# Saccharomyces cerevisiae FUR1 (Uracil phosphoribosyltransferase) [P18562]

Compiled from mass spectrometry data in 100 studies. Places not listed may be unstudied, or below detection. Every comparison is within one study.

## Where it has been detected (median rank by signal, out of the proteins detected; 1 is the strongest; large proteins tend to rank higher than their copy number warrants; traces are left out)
* cultured cells [rank 400 of 2800 (93 studies, middle half 280 to 540)]
* meiotic cells [rank 610 of 2600 (1 study)]
* colonies [rank 980 of 2500 (1 study)]

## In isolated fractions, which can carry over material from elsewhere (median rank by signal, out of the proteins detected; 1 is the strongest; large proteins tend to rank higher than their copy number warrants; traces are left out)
* cultured cells, nucleus [rank 24 of 3300 (1 study)]
* cultured cells, cytosol [rank 120 of 2600 (1 study)]
* cultured cells, soluble fraction [rank 200 of 2700 (3 studies, 68 to 270)]
* cultured cells, 12,000 g pellet [rank 280 of 3600 (1 study)]
* cultured cells, 24,000 g pellet [rank 280 of 3400 (1 study)]
* cultured cells, 3,000 g pellet [rank 350 of 3900 (1 study)]
* cultured cells, 6,000 g pellet [rank 380 of 4000 (1 study)]
* cultured cells, 1,000 g pellet [rank 380 of 3900 (1 study)]
* cultured cells, insoluble fraction [rank 330 of 2800 (1 study)]
* cultured cells, monosome fraction F1 [rank 260 of 1000 (1 study)]
* cultured cells, chromatin [rank 550 of 4000 (1 study)]
* cultured cells, 78,000 g pellet [rank 540 of 2800 (1 study)]
* cultured cells, mitochondria [rank 910 of 3300 (2 studies, 650 to 1200)]

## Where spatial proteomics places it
* cytosol [yeast cells]

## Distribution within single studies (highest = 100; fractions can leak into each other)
* fractions of cultured cells: whole 100, ER membranes, Rtn1 immunoisolation 71, crude membranes 11, carbonate-washed membranes 6
* fractions of cultured cells: cytosol 100, 3,000 g pellet 26, 1,000 g pellet 22, 12,000 g pellet 21, down to 78,000 g pellet 7

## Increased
* 42 °C for 60 min vs 25 °C, Hsf1-depleted Msn2/4-deleted cells, in Saccharomyces cerevisiae cells: 1.8x (n=3)
* Hsf1 depletion with Msn2/Msn4 deletion vs wild type, at 37 °C for 60 min, in Saccharomyces cerevisiae cells: 1.8x (n=3)
* desiccated and rehydrated soluble fraction vs total lysate, in clarified lysate of Saccharomyces cerevisiae BY4742 cells from log-phase culture: 1.8x (n=3)
* 37 °C vs 23 °C in wild type, in mitochondria isolated from Saccharomyces cerevisiae YPH499 cells: 1.9x (n=4)

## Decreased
* tunicamycin (4 h) vs untreated, in wild-type Saccharomyces cerevisiae cells grown in SCD medium: 2.2x (n=4)
* tunicamycin (4 h) vs untreated, in rpn4 deletion cells, in wild-type Saccharomyces cerevisiae cells grown in SCD medium: 1.7x (n=4)
* NatA catalytic subunit (naa10) knockout vs wild type, both in synthetic complete medium at 30 °C, in BY4741 yeast cells: 1.9x (n=4)
* NatA knockout vs wild type, both grown on glycerol, in BY4741 yeast cells: 2x (n=3)
* ups1Δ vs wild type, in Saccharomyces cerevisiae cells grown in synthetic complete glucose medium: 1.5x (n=4)
* 37 °C for 60 min vs 25 °C, wild type, in Saccharomyces cerevisiae cells: 1.9x (n=3)
* 0.45 mM H2O2 (15 min) vs untreated, monosome fraction, in sucrose gradient fractions of formaldehyde-crosslinked cytoplasmic extracts from Saccharomyces cerevisiae BY4741 cells: 1.6x (n=4)
* 2 ug/ml tunicamycin (3 h) vs untreated, in whole-cell homogenate of Saccharomyces cerevisiae (strain SSY122) cells grown in SCD medium: 1.8x (n=3)
* ethanol vs glucose as carbon source, wild type, in Saccharomyces cerevisiae cells: 1.7x (n=4)

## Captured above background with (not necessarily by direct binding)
* microcystin-LR beads (exponentially growing cells) vs empty beads, in pull-downs from Saccharomyces cerevisiae cell lysates: 2.9x (n=3)

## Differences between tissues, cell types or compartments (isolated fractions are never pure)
* Elo3-isolated ER membranes vs whole cell lysate, in Saccharomyces cerevisiae cells expressing Elo3 bait grown in SCD complete medium: 5x lower (n=3)
* Rtn1-isolated ER membranes vs whole cell lysate, in Saccharomyces cerevisiae cells expressing Rtn1 bait grown in SCD complete medium: 4.7x lower (n=3)